## CL 64:1

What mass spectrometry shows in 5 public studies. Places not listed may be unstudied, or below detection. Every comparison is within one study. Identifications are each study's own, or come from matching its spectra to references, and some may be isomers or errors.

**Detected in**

- Huh-7 Lok cells (Homo sapiens) [1 study]
- GSC 8-11 cells (Homo sapiens) [1 study]
- BT-549 cells (Homo sapiens) [1 study]
- cultured cells (Mycoplasma mycoides) [1 study]
- cultured cells (Streptococcus pyogenes) [1 study]

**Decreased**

- ACSL1 siRNA vs non-targeting siRNA, both with vehicle — human BT-549 breast cancer cells — 1.9-fold (n=3)